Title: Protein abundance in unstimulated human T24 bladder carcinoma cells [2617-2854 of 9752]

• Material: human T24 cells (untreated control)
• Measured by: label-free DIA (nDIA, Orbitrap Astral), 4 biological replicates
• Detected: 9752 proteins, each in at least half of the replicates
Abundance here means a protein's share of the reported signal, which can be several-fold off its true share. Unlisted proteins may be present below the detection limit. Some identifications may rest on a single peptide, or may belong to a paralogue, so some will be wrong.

• FAM162A (Protein FAM162A) [Q96A26]  58 ppm
• HYPK (Huntingtin-interacting protein K) [Q9NX55]  58 ppm
• MYO18A (Unconventional myosin-XVIIIa) [Q92614]  58 ppm
• DHX36 (ATP-dependent DNA/RNA helicase DHX36) [Q9H2U1]  58 ppm
• DBT (Lipoamide acyltransferase component of branched-chain alpha-keto acid dehydrogenase complex, mitochondrial) [P11182]  58 ppm
• CDC42EP4 (Cdc42 effector protein 4) [Q9H3Q1]  58 ppm
• PDS5B (Sister chromatid cohesion protein PDS5 homolog B) [Q9NTI5]  58 ppm
• SYNJ2BP (Synaptojanin-2-binding protein) [P57105]  58 ppm
• PTCD3 (Small ribosomal subunit protein mS39) [Q96EY7]  58 ppm
• FKBP15 (FK506-binding protein 15) [Q5T1M5]  58 ppm
• HDHD5 (Haloacid dehalogenase-like hydrolase domain-containing 5) [Q9BXW7]  58 ppm
• UBE2A (Ubiquitin-conjugating enzyme E2 A) [P49459]  58 ppm
• HTATIP2 (Protein HTATIP2) [Q9BUP3]  58 ppm
• TRNT1 (CCA tRNA nucleotidyltransferase 1, mitochondrial) [Q96Q11]  58 ppm
• KNTC1 (Kinetochore-associated protein 1) [P50748]  58 ppm
• SUCLA2 (Succinate--CoA ligase [ADP-forming] subunit beta, mitochondrial) [Q9P2R7]  58 ppm
• FAM184A (Protein FAM184A) [Q8NB25]  58 ppm
• PDCD11 (Protein RRP5 homolog) [Q14690]  58 ppm
• GCDH (Glutaryl-CoA dehydrogenase, mitochondrial) [Q92947]  58 ppm
• GATAD2B (Transcriptional repressor p66-beta) [Q8WXI9]  58 ppm
• TCEA2 (Transcription elongation factor A protein 2) [Q15560]  58 ppm
• CUL1 (Cullin-1) [Q13616]  58 ppm
• YME1L1 (ATP-dependent zinc metalloprotease YME1L1) [Q96TA2]  58 ppm
• DNPH1 (5-hydroxymethyl-dUMP N-hydrolase) [O43598]  58 ppm
• ALDH4A1 (Delta-1-pyrroline-5-carboxylate dehydrogenase, mitochondrial) [P30038]  58 ppm
• NRM (Nurim) [Q8IXM6]  58 ppm
• ZNF326 (DBIRD complex subunit ZNF326) [Q5BKZ1]  58 ppm
• CCDC6 (Coiled-coil domain-containing protein 6) [Q16204]  58 ppm
• ANKHD1 (Ankyrin repeat and KH domain-containing protein 1) [Q8IWZ3]  58 ppm
• SNX12 (Sorting nexin-12) [Q9UMY4]  58 ppm
• ERC1 (ELKS/Rab6-interacting/CAST family member 1) [Q8IUD2]  58 ppm
• CAMK1D (Calcium/calmodulin-dependent protein kinase type 1D) [Q8IU85]  58 ppm
• MMGT1 (ER membrane protein complex subunit 5) [Q8N4V1]  58 ppm
• RASA1 (Ras GTPase-activating protein 1) [P20936]  57 ppm
• C11orf68 (UPF0696 protein C11orf68) [Q9H3H3]  57 ppm
• MRRF (Ribosome-recycling factor, mitochondrial) [Q96E11]  57 ppm
• RABIF (Guanine nucleotide exchange factor MSS4) [P47224]  57 ppm
• PEX14 (Peroxisomal membrane protein PEX14) [O75381]  57 ppm
• DDX41 (Probable ATP-dependent RNA helicase DDX41) [Q9UJV9]  57 ppm
• SPTLC2 (Serine palmitoyltransferase 2) [O15270]  57 ppm
• CNOT3 (CCR4-NOT transcription complex subunit 3) [O75175]  57 ppm
• HGH1 (Protein HGH1 homolog) [Q9BTY7]  57 ppm
• NT5DC3 (5'-nucleotidase domain-containing protein 3) [Q86UY8]  57 ppm
• PITHD1 (PITH domain-containing protein 1) [Q9GZP4]  57 ppm
• CCDC43 (Coiled-coil domain-containing protein 43) [Q96MW1]  57 ppm
• FBXL18 (F-box/LRR-repeat protein 18) [Q96ME1]  57 ppm
• KRT1 (Keratin, type II cytoskeletal 1) [P04264]  57 ppm
• AHCTF1 (Protein ELYS) [Q8WYP5]  57 ppm
• ARMC10 (Armadillo repeat-containing protein 10) [Q8N2F6]  57 ppm
• SPTLC1 (Serine palmitoyltransferase 1) [O15269]  57 ppm
• CHMP4A (Charged multivesicular body protein 4a) [Q9BY43]  57 ppm
• NUP188 (Nucleoporin NUP188) [Q5SRE5]  57 ppm
• ALG8 (Dolichyl pyrophosphate Glc1Man9GlcNAc2 alpha-1,3-glucosyltransferase) [Q9BVK2]  57 ppm
• PARN (Poly(A)-specific ribonuclease PARN) [O95453]  57 ppm
• GEMIN4 (Gem-associated protein 4) [P57678]  57 ppm
• ZPR1 (Zinc finger protein ZPR1) [O75312]  57 ppm
• ITGA5 (Integrin alpha-5) [P08648]  57 ppm
• RPIA (Ribose-5-phosphate isomerase) [P49247]  57 ppm
• MCU (Calcium uniporter protein, mitochondrial) [Q8NE86]  57 ppm
• TBC1D23 (TBC1 domain family member 23) [Q9NUY8]  57 ppm
• UBXN7 (UBX domain-containing protein 7) [O94888]  57 ppm
• ACOT8 (Acyl-coenzyme A thioesterase 8) [O14734]  57 ppm
• RNF20 (E3 ubiquitin-protein ligase BRE1A) [Q5VTR2]  57 ppm
• YTHDC1 (YTH domain-containing protein 1) [Q96MU7]  57 ppm
• TRIP10 (Cdc42-interacting protein 4) [Q15642]  56 ppm
• RPAP3 (RNA polymerase II-associated protein 3) [Q9H6T3]  56 ppm
• MAOB (Amine oxidase [flavin-containing] B) [P27338]  56 ppm
• WFIKKN2 (WAP, Kazal, immunoglobulin, Kunitz and NTR domain-containing protein 2) [Q8TEU8]  56 ppm
• PKN1 (Serine/threonine-protein kinase N1) [Q16512]  56 ppm
• WDR33 (pre-mRNA 3' end processing protein WDR33) [Q9C0J8]  56 ppm
• GMPR2 (GMP reductase 2) [Q9P2T1]  56 ppm
• NDUFAF4 (NADH dehydrogenase [ubiquinone] 1 alpha subcomplex assembly factor 4) [Q9P032]  56 ppm
• CHCHD2 (Coiled-coil-helix-coiled-coil-helix domain-containing protein 2) [Q9Y6H1]  56 ppm
• BABAM2 (BRISC and BRCA1-A complex member 2) [Q9NXR7]  56 ppm
• TYMP (Thymidine phosphorylase) [P19971]  56 ppm
• MATK (Megakaryocyte-associated tyrosine-protein kinase) [P42679]  56 ppm
• HDGFL3 (Hepatoma-derived growth factor-related protein 3) [Q9Y3E1]  56 ppm
• XPNPEP3 (Xaa-Pro aminopeptidase 3) [Q9NQH7]  56 ppm
• CENPB (Major centromere autoantigen B) [P07199]  56 ppm
• HECTD1 (E3 ubiquitin-protein ligase HECTD1) [Q9ULT8]  56 ppm
• RIN1 (Ras and Rab interactor 1) [Q13671]  56 ppm
• SPART (Spartin) [Q8N0X7]  56 ppm
• ARAP1 (Arf-GAP with Rho-GAP domain, ANK repeat and PH domain-containing protein 1) [Q96P48]  56 ppm
• OSBPL10 (Oxysterol-binding protein-related protein 10) [Q9BXB5]  56 ppm
• ARID1A (AT-rich interactive domain-containing protein 1A) [O14497]  56 ppm
• MRPL39 (Large ribosomal subunit protein mL39) [Q9NYK5]  56 ppm
• OXA1L (Mitochondrial inner membrane protein OXA1L) [Q15070]  56 ppm
• PDIA5 (Protein disulfide-isomerase A5) [Q14554]  56 ppm
• NDUFAF2 (NADH dehydrogenase [ubiquinone] 1 alpha subcomplex assembly factor 2) [Q8N183]  55 ppm
• CPD (Carboxypeptidase D) [O75976]  55 ppm
• POLR2J2 (DNA-directed RNA polymerase II subunit RPB11-b1) [Q9GZM3]  55 ppm
• RNASEH2A (Ribonuclease H2 subunit A) [O75792]  55 ppm
• TRAPPC4 (Trafficking protein particle complex subunit 4) [Q9Y296]  55 ppm
• CST3 (Cystatin-C) [P01034]  55 ppm
• ARFGEF2 (Brefeldin A-inhibited guanine nucleotide-exchange protein 2) [Q9Y6D5]  55 ppm
• ALG2 (Alpha-1,3/1,6-mannosyltransferase ALG2) [Q9H553]  55 ppm
• GLA (Alpha-galactosidase A) [P06280]  55 ppm
• ANKFY1 (Rabankyrin-5) [Q9P2R3]  55 ppm
• HDHD2 (Haloacid dehalogenase-like hydrolase domain-containing protein 2) [Q9H0R4]  55 ppm
• RBM22 (Pre-mRNA-splicing factor RBM22) [Q9NW64]  55 ppm
• VAMP8 (Vesicle-associated membrane protein 8) [Q9BV40]  55 ppm
• RMDN3 (Regulator of microtubule dynamics protein 3) [Q96TC7]  55 ppm
• SEC61G (Protein transport protein Sec61 subunit gamma) [P60059]  55 ppm
• POTEJ (POTE ankyrin domain family member J) [P0CG39]  55 ppm
• PIGS (GPI-anchor transamidase component PIGS) [Q96S52]  55 ppm
• SPOUT1 (28S rRNA (uridine-N(3))-methyltransferase) [Q5T280]  55 ppm
• NAA40 (N-alpha-acetyltransferase 40) [Q86UY6]  55 ppm
• FUNDC2 (FUN14 domain-containing protein 2) [Q9BWH2]  55 ppm
• PTPN23 (Tyrosine-protein phosphatase non-receptor type 23) [Q9H3S7]  55 ppm
• RAB26 (Ras-related protein Rab-26) [Q9ULW5]  55 ppm, seen in 3 of 4
• DERA (Deoxyribose-phosphate aldolase) [Q9Y315]  55 ppm
• USP11 (Ubiquitin carboxyl-terminal hydrolase 11) [P51784]  55 ppm
• TDRD15 (Tudor domain-containing protein 15) [B5MCY1]  55 ppm
• RAB3GAP1 (Rab3 GTPase-activating protein catalytic subunit) [Q15042]  55 ppm
• PLXNB2 (Plexin-B2) [O15031]  55 ppm
• OSBPL11 (Oxysterol-binding protein-related protein 11) [Q9BXB4]  55 ppm
• AARS2 (Alanine--tRNA ligase, mitochondrial) [Q5JTZ9]  55 ppm
• TMEM97 (Sigma intracellular receptor 2) [Q5BJF2]  55 ppm
• CHMP5 (Charged multivesicular body protein 5) [Q9NZZ3]  55 ppm
• ATP6V0A1 (V-type proton ATPase 116 kDa subunit a 1) [Q93050]  55 ppm
• SGSH (N-sulphoglucosamine sulphohydrolase) [P51688]  55 ppm
• UTP20 (Small subunit processome component 20 homolog) [O75691]  55 ppm
• POLD2 (DNA polymerase delta subunit 2) [P49005]  55 ppm
• GSTM3 (Glutathione S-transferase Mu 3) [P21266]  55 ppm
• IGFBP7 (Insulin-like growth factor-binding protein 7) [Q16270]  55 ppm
• ANKRD17 (Ankyrin repeat domain-containing protein 17) [O75179]  55 ppm
• ADNP (Activity-dependent neuroprotector homeobox protein) [Q9H2P0]  54 ppm
• ZMPSTE24 (CAAX prenyl protease 1 homolog) [O75844]  54 ppm
• WNK1 (Serine/threonine-protein kinase WNK1) [Q9H4A3]  54 ppm
• MYH15 (Myosin-15) [Q9Y2K3]  54 ppm
• HIGD1A (HIG1 domain family member 1A, mitochondrial) [Q9Y241]  54 ppm
• PRAMEF19 (PRAME family member 19) [Q5SWL8]  54 ppm
• BUD31 (Protein BUD31 homolog) [P41223]  54 ppm
• ADAM10 (Disintegrin and metalloproteinase domain-containing protein 10) [O14672]  54 ppm
• SYMPK (Symplekin) [Q92797]  54 ppm
• MCCC1 (Methylcrotonoyl-CoA carboxylase subunit alpha, mitochondrial) [Q96RQ3]  54 ppm
• UHRF1 (E3 ubiquitin-protein ligase UHRF1) [Q96T88]  54 ppm
• WASL (Actin nucleation-promoting factor WASL) [O00401]  54 ppm
• SUPT4H1 (Transcription elongation factor SPT4) [P63272]  54 ppm
• TBK1 (Serine/threonine-protein kinase TBK1) [Q9UHD2]  54 ppm
• COL12A1 (Collagen alpha-1(XII) chain) [Q99715]  54 ppm
• ARL6IP4 (ADP-ribosylation factor-like protein 6-interacting protein 4) [Q66PJ3]  54 ppm
• KDELR2 (ER lumen protein-retaining receptor 2) [P33947]  54 ppm
• RAP1A (Ras-related protein Rap-1A) [P62834]  54 ppm
• DDX49 (Probable ATP-dependent RNA helicase DDX49) [Q9Y6V7]  54 ppm
• F11R (Junctional adhesion molecule A) [Q9Y624]  54 ppm
• FRG1 (Protein FRG1) [Q14331]  54 ppm
• NDUFA6 (NADH dehydrogenase [ubiquinone] 1 alpha subcomplex subunit 6) [P56556]  54 ppm
• CLPP (ATP-dependent Clp protease proteolytic subunit, mitochondrial) [Q16740]  54 ppm
• TMEM65 (Transmembrane protein 65) [Q6PI78]  54 ppm
• MVK (Mevalonate kinase) [Q03426]  54 ppm
• SH3BP4 (SH3 domain-binding protein 4) [Q9P0V3]  54 ppm
• CDC42BPB (Serine/threonine-protein kinase MRCK beta) [Q9Y5S2]  54 ppm
• PLEKHA5 (Pleckstrin homology domain-containing family A member 5) [Q9HAU0]  54 ppm
• UNC13D (Protein unc-13 homolog D) [Q70J99]  54 ppm
• KANK2 (KN motif and ankyrin repeat domain-containing protein 2) [Q63ZY3]  54 ppm
• ELMOD2 (ELMO domain-containing protein 2) [Q8IZ81]  54 ppm
• MTA3 (Metastasis-associated protein MTA3) [Q9BTC8]  54 ppm
• STAG2 (Cohesin subunit SA-2) [Q8N3U4]  54 ppm
• SCAF4 (SR-related and CTD-associated factor 4) [O95104]  53 ppm
• LSM1 (U6 snRNA-associated Sm-like protein LSm1) [O15116]  53 ppm
• MFF (Mitochondrial fission factor) [Q9GZY8]  53 ppm
• PPP6R3 (Serine/threonine-protein phosphatase 6 regulatory subunit 3) [Q5H9R7]  53 ppm
• NAA10 (N-alpha-acetyltransferase 10) [P41227]  53 ppm
• STK10 (Serine/threonine-protein kinase 10) [O94804]  53 ppm
• CD99 (CD99 antigen) [P14209]  53 ppm
• ENSA (Alpha-endosulfine) [O43768]  53 ppm
• MRPL38 (Large ribosomal subunit protein mL38) [Q96DV4]  53 ppm
• FTO (Alpha-ketoglutarate-dependent dioxygenase FTO) [Q9C0B1]  53 ppm
• RNMT (mRNA cap guanine-N(7) methyltransferase) [O43148]  53 ppm
• CLPB (Mitochondrial disaggregase) [Q9H078]  53 ppm
• USP4 (Ubiquitin carboxyl-terminal hydrolase 4) [Q13107]  53 ppm
• GIPC1 (PDZ domain-containing protein GIPC1) [O14908]  53 ppm
• SMAD3 (Mothers against decapentaplegic homolog 3) [P84022]  53 ppm
• STAM (Signal transducing adapter molecule 1) [Q92783]  53 ppm
• HLA-B (HLA class I histocompatibility antigen, B alpha chain) [P01889]  53 ppm
• AGR3 (Anterior gradient protein 3) [Q8TD06]  53 ppm
• SPATS2L (SPATS2-like protein) [Q9NUQ6]  53 ppm
• AGO1 (Protein argonaute-1) [Q9UL18]  53 ppm
• NOP9 (Nucleolar protein 9) [Q86U38]  53 ppm
• IRGQ (Immunity-related GTPase family Q protein) [Q8WZA9]  53 ppm
• HMOX2 (Heme oxygenase 2) [P30519]  53 ppm
• AGL (Glycogen debranching enzyme) [P35573]  53 ppm
• EXOC8 (Exocyst complex component 8) [Q8IYI6]  53 ppm
• HECTD4 (Probable E3 ubiquitin-protein ligase HECTD4) [Q9Y4D8]  53 ppm
• KIF11 (Kinesin-like protein KIF11) [P52732]  53 ppm
• NMNAT1 (Nicotinamide/nicotinic acid mononucleotide adenylyltransferase 1) [Q9HAN9]  53 ppm
• PPIL4 (Peptidyl-prolyl cis-trans isomerase-like 4) [Q8WUA2]  53 ppm
• LSM5 (U6 snRNA-associated Sm-like protein LSm5) [Q9Y4Y9]  53 ppm
• CHMP3 (Charged multivesicular body protein 3) [Q9Y3E7]  53 ppm
• COPS7B (COP9 signalosome complex subunit 7b) [Q9H9Q2]  53 ppm
• FUCA1 (Tissue alpha-L-fucosidase) [P04066]  53 ppm
• SART1 (U4/U6.U5 tri-snRNP-associated protein 1) [O43290]  53 ppm
• CNOT10 (CCR4-NOT transcription complex subunit 10) [Q9H9A5]  53 ppm
• GSKIP (GSK3B-interacting protein) [Q9P0R6]  53 ppm
• WDR26 (WD repeat-containing protein 26) [Q9H7D7]  53 ppm
• MAN2A1 (Alpha-mannosidase 2) [Q16706]  53 ppm
• PUS7 (Pseudouridylate synthase 7 homolog) [Q96PZ0]  53 ppm
• PKP2 (Plakophilin-2) [Q99959]  53 ppm
• UTP15 (U3 small nucleolar RNA-associated protein 15 homolog) [Q8TED0]  53 ppm
• DNAJC11 (DnaJ homolog subfamily C member 11) [Q9NVH1]  53 ppm
• YIPF5 (Protein YIPF5) [Q969M3]  53 ppm
• SLC30A1 (Proton-coupled zinc antiporter SLC30A1) [Q9Y6M5]  53 ppm
• DDX24 (ATP-dependent RNA helicase DDX24) [Q9GZR7]  53 ppm
• DOCK1 (Dedicator of cytokinesis protein 1) [Q14185]  53 ppm
• PCCB (Propionyl-CoA carboxylase beta chain, mitochondrial) [P05166]  53 ppm
• TBC1D5 (TBC1 domain family member 5) [Q92609]  53 ppm
• DDX20 (Probable ATP-dependent RNA helicase DDX20) [Q9UHI6]  53 ppm
• NCDN (Neurochondrin) [Q9UBB6]  53 ppm
• B4GALT1 (Beta-1,4-galactosyltransferase 1) [P15291]  53 ppm
• MMS19 (MMS19 nucleotide excision repair protein homolog) [Q96T76]  53 ppm
• EARS2 (Nondiscriminating glutamyl-tRNA synthetase EARS2, mitochondrial) [Q5JPH6]  53 ppm
• GALNT1 (Polypeptide N-acetylgalactosaminyltransferase 1) [Q10472]  53 ppm
• ACSL1 (Long-chain-fatty-acid--CoA ligase 1) [P33121]  53 ppm
• NOB1 (RNA-binding protein NOB1) [Q9ULX3]  53 ppm
• NDC1 (Nucleoporin NDC1) [Q9BTX1]  52 ppm
• RNF114 (E3 ubiquitin-protein ligase RNF114) [Q9Y508]  52 ppm
• WDR36 (WD repeat-containing protein 36) [Q8NI36]  52 ppm
• COG6 (Conserved oligomeric Golgi complex subunit 6) [Q9Y2V7]  52 ppm
• NUF2 (Kinetochore protein Nuf2) [Q9BZD4]  52 ppm
• GTF3C4 (General transcription factor 3C polypeptide 4) [Q9UKN8]  52 ppm
• AP3S1 (AP-3 complex subunit sigma-1) [Q92572]  52 ppm
• SOAT1 (Sterol O-acyltransferase 1) [P35610]  52 ppm
• ZNF638 (Zinc finger protein 638) [Q14966]  52 ppm
• UQCR10 (Cytochrome b-c1 complex subunit 9) [Q9UDW1]  52 ppm
• ROCK1 (Rho-associated protein kinase 1) [Q13464]  52 ppm
• PDCL3 (Phosducin-like protein 3) [Q9H2J4]  52 ppm
• OTUD6B (Deubiquitinase OTUD6B) [Q8N6M0]  52 ppm
• DIP2B (Disco-interacting protein 2 homolog B) [Q9P265]  52 ppm
• NOL11 (Nucleolar protein 11) [Q9H8H0]  52 ppm
• ADPGK (ADP-dependent glucokinase) [Q9BRR6]  52 ppm
• NT5DC2 (5'-nucleotidase domain-containing protein 2) [Q9H857]  52 ppm
• GCLC (Glutamate--cysteine ligase catalytic subunit) [P48506]  52 ppm
• ZC3H7B (Zinc finger CCCH domain-containing protein 7B) [Q9UGR2]  52 ppm
• VWA8 (von Willebrand factor A domain-containing protein 8) [A3KMH1]  52 ppm
• INTS11 (Integrator complex subunit 11) [Q5TA45]  52 ppm
• MRPS10 (Small ribosomal subunit protein uS10m) [P82664]  52 ppm
• SNAPIN (SNARE-associated protein Snapin) [O95295]  52 ppm